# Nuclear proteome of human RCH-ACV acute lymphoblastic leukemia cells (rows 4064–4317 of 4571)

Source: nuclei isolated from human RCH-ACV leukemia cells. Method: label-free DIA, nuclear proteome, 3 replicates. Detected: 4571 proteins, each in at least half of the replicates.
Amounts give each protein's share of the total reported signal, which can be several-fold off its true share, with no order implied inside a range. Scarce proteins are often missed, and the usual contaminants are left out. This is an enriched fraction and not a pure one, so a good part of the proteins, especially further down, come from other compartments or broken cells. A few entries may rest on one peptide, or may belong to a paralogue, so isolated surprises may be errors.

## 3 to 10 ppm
  ABCB6 (ATP-binding cassette sub-family B member 6)	usual location: cell membrane and mitochondrion
  ABHD16A (Phosphatidylserine lipase ABHD16A)	usual location: membrane
  ABL2 (Tyrosine-protein kinase ABL2)	usual location: cytoplasm and cytoskeleton
  AGO3 (Protein argonaute-3)	usual location: cytoplasm and p-body
  AIF1L (Allograft inflammatory factor 1-like)	usual location: cytoplasm and cytoskeleton
  ALG5 (Dolichyl-phosphate beta-glucosyltransferase)	usual location: endoplasmic reticulum
  ANKRD12 (Ankyrin repeat domain-containing protein 12)	usual location: nucleus
  ANTKMT (Adenine nucleotide translocase lysine N-methyltransferase)	usual location: mitochondrion
  AP1G2 (AP-1 complex subunit gamma-like 2)	usual location: Golgi and cytoplasmic vesicle membrane
  AP4B1 (AP-4 complex subunit beta-1)	usual location: Golgi
  AP5B1 (AP-5 complex subunit beta-1)
  APC2 (Adenomatous polyposis coli protein 2)	usual location: cytoplasm and cytoskeleton
  ARFGEF2 (Brefeldin A-inhibited guanine nucleotide-exchange protein 2)	usual location: cytoplasm and membrane
  ARHGAP25 (Rho GTPase-activating protein 25)
  ARHGAP35 (Rho GTPase-activating protein 35)	usual location: cytoplasm and cytoskeleton
  ARV1 (Protein ARV1)	usual location: endoplasmic reticulum
  ATAT1 (Alpha-tubulin N-acetyltransferase 1)	usual location: cytoplasm and membrane
  ATP11C (Phospholipid-transporting ATPase IG)	usual location: cell membrane and endoplasmic reticulum
  ATP5MK (ATP synthase F(0) complex subunit k, mitochondrial)	usual location: mitochondrion
  ATP8A1 (Phospholipid-transporting ATPase IA)	usual location: cytoplasmic vesicle and secretory vesicle
  BECN1 (Beclin-1)	usual location: cytoplasm and Golgi
  BRPF1 (Peregrin)	usual location: nucleus and chromosome
  CACNA1A (Voltage-dependent P/Q-type calcium channel subunit alpha-1A)	usual location: cell membrane
  CALU (Calumenin)	usual location: endoplasmic reticulum and Golgi
  CAMSAP1 (Calmodulin-regulated spectrin-associated protein 1)	usual location: cytoplasm and cytoskeleton
  CAPN15 (Calpain-15)
  CASC3 (Protein CASC3)	usual location: cytoplasm and perinuclear region
  CBLB (E3 ubiquitin-protein ligase CBL-B)	usual location: cytoplasm
  CCDC85C (Coiled-coil domain-containing protein 85C)	usual location: cell junction and tight junction
  CCDC90B (Coiled-coil domain-containing protein 90B, mitochondrial)	usual location: mitochondrion
  CCND3 (G1/S-specific cyclin-D3)	usual location: nucleus and cytoplasm
  CDC42EP4 (Cdc42 effector protein 4)	usual location: endomembrane system and cytoplasm
  CDYL2 (Chromodomain Y-like protein 2)	usual location: nucleus
  CEP350 (Centrosome-associated protein 350)	usual location: cytoplasm and cytoskeleton
  CFDP1 (Craniofacial development protein 1)	usual location: chromosome and centromere
  CHEK2 (Serine/threonine-protein kinase Chk2)	usual location: nucleus and pml body
  CHST6 (Carbohydrate sulfotransferase 6)	usual location: Golgi
  COA1 (Cytochrome c oxidase assembly factor 1 homolog)	usual location: mitochondrion
  COMMD2 (COMM domain-containing protein 2)	usual location: cytoplasm
  CPNE8 (Copine-8)
  CSNK1G2 (Casein kinase I isoform gamma-2)	usual location: cytoplasm and cell cortex
  CYB5A (Cytochrome b5)	usual location: endoplasmic reticulum and microsome membrane
  DCP1B (mRNA-decapping enzyme 1B)	usual location: cytoplasm and nucleus
  DDI2 (Protein DDI1 homolog 2)	usual location: cytoplasm and cytosol
  DDX10 (Probable ATP-dependent RNA helicase DDX10)	usual location: cytoplasm and nucleus
  DDX59 (Probable ATP-dependent RNA helicase DDX59)	usual location: cytoplasm and nucleus
  DENND2D (DENN domain-containing protein 2D)	usual location: cytoplasm
  DHODH (Dihydroorotate dehydrogenase (quinone), mitochondrial)	usual location: mitochondrion
  DHRS4 (Dehydrogenase/reductase SDR family member 4)	usual location: peroxisome and nucleus
  DHX57 (Putative ATP-dependent RNA helicase DHX57)
  DMXL2 (DmX-like protein 2)	usual location: cytoplasmic vesicle and secretory vesicle
  DNAJC1 (DnaJ homolog subfamily C member 1)	usual location: endoplasmic reticulum and nucleus
  DOCK4 (Dedicator of cytokinesis protein 4)	usual location: cell membrane and cell projection
  DUSP11 (RNA/RNP complex-1-interacting phosphatase)	usual location: nucleus
  E2F2 (Transcription factor E2F2)	usual location: nucleus
  E2F8 (Transcription factor E2F8)	usual location: nucleus
  ECI1 (Enoyl-CoA delta isomerase 1, mitochondrial)	usual location: mitochondrion
  EDRF1 (Erythroid differentiation-related factor 1)	usual location: nucleus
  EI24 (Etoposide-induced protein 2.4 homolog)	usual location: nucleus and cytoplasm
  ELP1 (Elongator complex protein 1)	usual location: cytoplasm and nucleus
  ELP3 (Elongator complex protein 3)	usual location: cytoplasm and nucleus
  ENSA (Alpha-endosulfine)	usual location: cytoplasm
  ERICH1 (Glutamate-rich protein 1)
  ERVK3-1
  ESPL1 (Separin)	usual location: cytoplasm and nucleus
  FAM210A (Protein FAM210A)	usual location: membrane and mitochondrion
  FBRSL1 (Fibrosin-1-like protein)
  FDXR (NADPH:adrenodoxin oxidoreductase, mitochondrial)	usual location: mitochondrion
  FIZ1 (Flt3-interacting zinc finger protein 1)	usual location: cytoplasm and nucleus
  FOCAD (Focadhesin)	usual location: cell junction and focal adhesion
  FOXN2 (Forkhead box protein N2)	usual location: nucleus
  GINS2 (DNA replication complex GINS protein PSF2)	usual location: nucleus and chromosome
  GINS4 (DNA replication complex GINS protein SLD5)	usual location: nucleus and chromosome
  GPAT4 (Glycerol-3-phosphate acyltransferase 4)	usual location: endoplasmic reticulum
  GPD1L (Glycerol-3-phosphate dehydrogenase 1-like protein)	usual location: cytoplasm
  GPN1 (GPN-loop GTPase 1)	usual location: cytoplasm and nucleus
  GTF2A1 (Transcription initiation factor IIA subunit 1)	usual location: nucleus
  GTF3C6 (General transcription factor 3C polypeptide 6)	usual location: nucleus
  GTPBP2 (GTP-binding protein 2)
  GTPBP8 (GTP-binding protein 8)
  HDHD5 (Haloacid dehalogenase-like hydrolase domain-containing 5)
  HECTD4 (Probable E3 ubiquitin-protein ligase HECTD4)	usual location: membrane
  HLA-DPB1 (HLA class II histocompatibility antigen, DP beta 1 chain)	usual location: cell membrane and endoplasmic reticulum
  HLA-F (HLA class I histocompatibility antigen, alpha chain F)	usual location: cell membrane and early endosome membrane
  HPRT1 (Hypoxanthine-guanine phosphoribosyltransferase)	usual location: cytoplasm
  HUWE1 (E3 ubiquitin-protein ligase HUWE1)	usual location: cytoplasm and nucleus
  ICAM1 (Intercellular adhesion molecule 1)	usual location: membrane
  IGF2BP3 (Insulin-like growth factor 2 mRNA-binding protein 3)	usual location: nucleus and cytoplasm
  ING5 (Inhibitor of growth protein 5)	usual location: nucleus and chromosome
  INPP4A (Inositol polyphosphate-4-phosphatase type I A)	usual location: early endosome membrane and recycling endosome membrane
  IQGAP3 (Ras GTPase-activating-like protein IQGAP3)
  IREB2 (Iron-responsive element-binding protein 2)	usual location: cytoplasm
  IRX2 (Iroquois-class homeodomain protein IRX-2)	usual location: nucleus
  ISG20 (Interferon-stimulated gene 20 kDa protein)	usual location: nucleus and nucleolus
  ITGB1BP1 (Integrin beta-1-binding protein 1)	usual location: nucleus and cytoplasm
  ITPR2 (Inositol 1,4,5-trisphosphate-gated calcium channel ITPR2)	usual location: endoplasmic reticulum and cytoplasmic vesicle
  ITPRIP (Inositol 1,4,5-trisphosphate receptor-interacting protein)	usual location: cell membrane and nucleus
  JDP2 (Jun dimerization protein 2)	usual location: nucleus
  JMJD6 (Bifunctional arginine demethylase and lysyl-hydroxylase JMJD6)	usual location: nucleus and nucleoplasm
  KATNA1 (Katanin p60 ATPase-containing subunit A1)	usual location: cytoplasm and midbody
  KIAA1958 (Uncharacterized protein KIAA1958)
  KNL1 (Outer kinetochore KNL1 complex subunit KNL1)	usual location: nucleus and chromosome
  KNOP1 (Lysine-rich nucleolar protein 1)	usual location: nucleus and nucleolus
  KRI1 (Protein KRI1 homolog)
  KRIT1 (Krev interaction trapped protein 1)	usual location: cytoplasm and cytoskeleton
  LAMP2 (Lysosome-associated membrane glycoprotein 2)	usual location: lysosome and endosome membrane
  LATS1 (Serine/threonine-protein kinase LATS1)	usual location: cytoplasm and cytoskeleton
  LCLAT1 (Lysocardiolipin acyltransferase 1)	usual location: endoplasmic reticulum
  LCORL (Ligand-dependent nuclear receptor corepressor-like protein)	usual location: nucleus
  LNPEP (Leucyl-cystinyl aminopeptidase)	usual location: cell membrane and secreted
  LRR1 (Leucine-rich repeat protein 1)	usual location: nucleus
  MACO1 (Macoilin)	usual location: nucleus and cell projection
  MALSU1 (Mitochondrial assembly of ribosomal large subunit protein 1)	usual location: mitochondrion
  MAN2A2 (Alpha-mannosidase 2x)	usual location: Golgi
  MAP3K7 (Mitogen-activated protein kinase kinase kinase 7)	usual location: cytoplasm and cell membrane
  MARK3 (MAP/microtubule affinity-regulating kinase 3)	usual location: cell membrane and cell projection
  MBLAC2 (Acyl-coenzyme A thioesterase MBLAC2)	usual location: endoplasmic reticulum and cell membrane
  MCCC2 (Methylcrotonoyl-CoA carboxylase beta chain, mitochondrial)	usual location: mitochondrion
  MCM3AP (Germinal-center associated nuclear protein)	usual location: nucleus and nuclear pore complex
  MCUB (Calcium uniporter regulatory subunit MCUb, mitochondrial)	usual location: mitochondrion
  MEAK7 (MTOR-associated protein MEAK7)	usual location: membrane and cytoplasm
  MED7 (Mediator of RNA polymerase II transcription subunit 7)	usual location: nucleus
  METTL7A
  MFGE8 (Lactadherin)	usual location: membrane and secreted
  MFSD9 (Major facilitator superfamily domain-containing protein 9)	usual location: membrane
  MGME1 (Mitochondrial genome maintenance exonuclease 1)	usual location: mitochondrion
  MIB2 (E3 ubiquitin-protein ligase MIB2)	usual location: cytoplasm and endosome
  MPHOSPH10 (U3 small nucleolar ribonucleoprotein protein MPP10)	usual location: nucleus and nucleolus
  MRPL57 (Large ribosomal subunit protein mL63)	usual location: mitochondrion
  MTG1 (Mitochondrial ribosome-associated GTPase 1)	usual location: mitochondrion
  MTMR12 (Myotubularin-related protein 12)	usual location: cytoplasm and sarcoplasmic reticulum
  MYL4 (Myosin light chain 4)
  NAA16 (N-alpha-acetyltransferase 16, NatA auxiliary subunit)
  NANS (N-acetylneuraminate-9-phosphate synthase)
  NCOR1 (Nuclear receptor corepressor 1)	usual location: nucleus
  NKIRAS2 (NF-kappa-B inhibitor-interacting Ras-like protein 2)	usual location: cytoplasm
  NPRL3 (GATOR1 complex protein NPRL3)	usual location: lysosome
  NSDHL (Sterol-4-alpha-carboxylate 3-dehydrogenase, decarboxylating)	usual location: endoplasmic reticulum and lipid droplet
  NT5C3A (Cytosolic 5'-nucleotidase 3A)	usual location: cytoplasm and endoplasmic reticulum
  NUP160 (Nuclear pore complex protein Nup160)	usual location: nucleus and nuclear pore complex
  OCIAD2 (OCIA domain-containing protein 2)	usual location: endosome and mitochondrion
  OSBPL5 (Oxysterol-binding protein-related protein 5)	usual location: endoplasmic reticulum
  OTUB1 (Ubiquitin thioesterase OTUB1)	usual location: cytoplasm
  PAK1IP1 (p21-activated protein kinase-interacting protein 1)	usual location: nucleus and nucleolus
  PAK4 (Serine/threonine-protein kinase PAK 4)	usual location: cytoplasm
  PALB2 (Partner and localizer of BRCA2)	usual location: nucleus
  PARP16 (Protein mono-ADP-ribosyltransferase PARP16)	usual location: endoplasmic reticulum
  PARS2 (Probable proline--tRNA ligase, mitochondrial)	usual location: mitochondrion
  PCGF1 (Polycomb group RING finger protein 1)	usual location: nucleus
  PCNT (Pericentrin)	usual location: cytoplasm and cytoskeleton
  PDCD11 (Protein RRP5 homolog)	usual location: nucleus and nucleolus
  PIGK (GPI-anchor transamidase)	usual location: endoplasmic reticulum
  PITRM1 (Presequence protease, mitochondrial)	usual location: mitochondrion
  PKP4 (Plakophilin-4)	usual location: cell junction and desmosome
  PLOD3 (Multifunctional procollagen lysine hydroxylase and glycosyltransferase LH3)	usual location: rough endoplasmic reticulum and endoplasmic reticulum
  PMS1 (PMS1 protein homolog 1)	usual location: nucleus
  POLR1H (DNA-directed RNA polymerase I subunit RPA12)	usual location: nucleus and nucleolus
  POLR3A (DNA-directed RNA polymerase III subunit RPC1)	usual location: nucleus and cytoplasm
  POLR3C (DNA-directed RNA polymerase III subunit RPC3)	usual location: nucleus
  POLR3E (DNA-directed RNA polymerase III subunit RPC5)	usual location: nucleus
  PPP4R3B (Serine/threonine-protein phosphatase 4 regulatory subunit 3B)	usual location: cytoplasm and cytoskeleton
  PPRC1 (Peroxisome proliferator-activated receptor gamma coactivator-related protein 1)	usual location: nucleus
  PPT1 (Palmitoyl-protein thioesterase 1)	usual location: lysosome and secreted
  PRAF2 (PRA1 family protein 2)	usual location: endosome membrane
  PRKAR2B (cAMP-dependent protein kinase type II-beta regulatory subunit)	usual location: cytoplasm and cell membrane
  PRKCI (Protein kinase C iota type)	usual location: cytoplasm and membrane
  PROSER2 (Proline and serine-rich protein 2)
  PRPS1 (Ribose-phosphate pyrophosphokinase 1)
  PRR11 (Proline-rich protein 11)	usual location: cytoplasm and nucleus
  PTGES3 (Prostaglandin E synthase 3)	usual location: cytoplasm
  PTK2B (Protein-tyrosine kinase 2-beta)	usual location: cytoplasm and perinuclear region
  RAB1A (Ras-related protein Rab-1A)	usual location: Golgi and endoplasmic reticulum
  RAB9A (Ras-related protein Rab-9A)	usual location: cell membrane and endoplasmic reticulum
  RAC2 (Ras-related C3 botulinum toxin substrate 2)	usual location: cytoplasm
  RAP2A (Ras-related protein Rap-2a)	usual location: midbody and cell projection
  RASGRP3 (Ras guanyl-releasing protein 3)
  RASIP1 (Ras-interacting protein 1)	usual location: cytoplasm and perinuclear region
  RB1CC1 (RB1-inducible coiled-coil protein 1)	usual location: nucleus and cytoplasm
  RCN2 (Reticulocalbin-2)	usual location: endoplasmic reticulum
  RESF1 (Retroelement silencing factor 1)	usual location: nucleus
  RHBDD2 (Rhomboid domain-containing protein 2)	usual location: Golgi
  RMND5A (E3 ubiquitin-protein transferase RMND5A)	usual location: nucleus and nucleoplasm
  RNPEP (Aminopeptidase B)	usual location: secreted
  RPS26 (Small ribosomal subunit protein eS26)	usual location: cytoplasm and cytosol
  RPS6KA1 (Ribosomal protein S6 kinase alpha-1)	usual location: nucleus and cytoplasm
  RPUSD2 (Pseudouridylate synthase RPUSD2)
  RSAD1 (Radical S-adenosyl methionine domain-containing protein 1, mitochondrial)	usual location: mitochondrion
  SAMD4B (Protein Smaug homolog 2)	usual location: cytoplasm and nucleus
  SAPCD2 (Suppressor APC domain-containing protein 2)	usual location: cytoplasm and nucleus
  SBNO2 (Protein strawberry notch homolog 2)
  SCFD2 (Sec1 family domain-containing protein 2)
  SDC1 (Syndecan-1)	usual location: membrane and secreted
  SEMA4C (Semaphorin-4C)	usual location: postsynaptic density membrane and cytoplasmic vesicle
  SETD5 (Histone-lysine N-methyltransferase SETD5)	usual location: nucleus and chromosome
  SHCBP1 (SHC SH2 domain-binding protein 1)	usual location: midbody and cytoplasm
  SIMC1 (SUMO-interacting motif-containing protein 1)	usual location: nucleus and pml body
  SIX5 (Homeobox protein SIX5)	usual location: cytoplasm and nucleus
  SLC10A7 (Sodium/bile acid cotransporter 7)	usual location: cell membrane and endoplasmic reticulum
  SLC16A3 (Monocarboxylate transporter 4)	usual location: cell membrane and basolateral cell membrane
  SLC25A51 (Mitochondrial nicotinamide adenine dinucleotide transporter SLC25A51)	usual location: mitochondrion
  SLC26A6 (Solute carrier family 26 member 6)	usual location: cell membrane and apical cell membrane
  SLC27A4 (Long-chain fatty acid transport protein 4)	usual location: endoplasmic reticulum
  SLC37A4 (Glucose-6-phosphate exchanger SLC37A4)	usual location: endoplasmic reticulum
  SLC38A1 (Sodium-coupled neutral amino acid symporter 1)	usual location: cell membrane
  SLC38A10 (Solute carrier family 38 member 10)	usual location: membrane
  SLC38A2 (Sodium-coupled neutral amino acid symporter 2)	usual location: cell membrane
  SLC39A11 (Zinc transporter ZIP11)	usual location: cell membrane and nucleus
  SMG5 (Nonsense-mediated mRNA decay factor SMG5)	usual location: cytoplasm and nucleus
  SNX18 (Sorting nexin-18)	usual location: endomembrane system and endosome membrane
  SNX3 (Sorting nexin-3)	usual location: early endosome and cytoplasmic vesicle
  SOX4 (Transcription factor SOX-4)	usual location: nucleus
  SP110 (Sp110 nuclear body protein)	usual location: nucleus
  SPIN4 (Spindlin-4)	usual location: cytoplasm and nucleus
  SQLE (Squalene monooxygenase)	usual location: microsome membrane and endoplasmic reticulum
  SS18 (Protein SSXT)	usual location: nucleus
  STAT2 (Signal transducer and activator of transcription 2)	usual location: cytoplasm and nucleus
  STRN4 (Striatin-4)	usual location: cytoplasm
  STX18 (Syntaxin-18)	usual location: endoplasmic reticulum and Golgi
  STX6 (Syntaxin-6)	usual location: Golgi and recycling endosome membrane
  TAMM41 (Phosphatidate cytidylyltransferase, mitochondrial)	usual location: mitochondrion
  TATDN2 (3'-5' RNA nuclease TATDN2)	usual location: nucleus
  TCIRG1 (V-type proton ATPase 116 kDa subunit a 3)	usual location: membrane
  TELO2 (Telomere length regulation protein TEL2 homolog)	usual location: cytoplasm and membrane
  TGFBRAP1 (Transforming growth factor-beta receptor-associated protein 1)	usual location: cytoplasm and early endosome
  TMEM201 (Transmembrane protein 201)	usual location: nucleus and cytoplasm
  TMUB1 (Transmembrane and ubiquitin-like domain-containing protein 1)	usual location: membrane and postsynaptic cell membrane
  TNFAIP2 (Tumor necrosis factor alpha-induced protein 2)
  TNRC6A (Trinucleotide repeat-containing gene 6A protein)	usual location: cytoplasm and p-body
  TRAPPC2L (Trafficking protein particle complex subunit 2-like protein)	usual location: cytoplasm and perinuclear region
  TRAPPC9 (Trafficking protein particle complex subunit 9)	usual location: Golgi and endoplasmic reticulum
  TSPYL1 (Testis-specific Y-encoded-like protein 1)	usual location: nucleus and nucleolus
  UACA (Uveal autoantigen with coiled-coil domains and ankyrin repeats)	usual location: nucleus and cytoplasm
  UBFD1 (Ubiquitin domain-containing protein UBFD1)
  UNC13D (Protein unc-13 homolog D)	usual location: cytoplasm and membrane
  UPF3A (Regulator of nonsense transcripts 3A)	usual location: nucleus and cytoplasm
  USE1 (Vesicle transport protein USE1)	usual location: endoplasmic reticulum
  USP16 (Ubiquitin carboxyl-terminal hydrolase 16)	usual location: nucleus and cytoplasm
  USP5 (Ubiquitin carboxyl-terminal hydrolase 5)	usual location: cytoplasm and stress granule
  USP8 (Ubiquitin carboxyl-terminal hydrolase 8)	usual location: cytoplasm and nucleus
  VGLL4 (Transcription cofactor vestigial-like protein 4)	usual location: nucleus
  VKORC1L1 (Vitamin K epoxide reductase complex subunit 1-like protein 1)	usual location: endoplasmic reticulum
  VPS13B (Intermembrane lipid transfer protein VPS13B)	usual location: recycling endosome membrane and cytoplasmic vesicle
  WDR24 (GATOR2 complex protein WDR24)	usual location: lysosome
  WNK2 (Serine/threonine-protein kinase WNK2)	usual location: cytoplasm and cell membrane
  WRAP73 (WD repeat-containing protein WRAP73)	usual location: cytoplasm and cytoskeleton
  YIF1B (Protein YIF1B)	usual location: endoplasmic reticulum and Golgi
  YIPF5 (Protein YIPF5)	usual location: endoplasmic reticulum and Golgi
  ZBTB43 (Zinc finger and BTB domain-containing protein 43)	usual location: nucleus
  ZFAND5 (AN1-type zinc finger protein 5)	usual location: cytoplasm
  ZKSCAN1 (Zinc finger protein with KRAB and SCAN domains 1)	usual location: nucleus
  ZNF146 (Zinc finger protein OZF)	usual location: nucleus
  ZNF277 (Zinc finger protein 277)	usual location: nucleus
  ZNF581 (Zinc finger protein 581)	usual location: nucleus
  ZNF711 (Zinc finger protein 711)	usual location: nucleus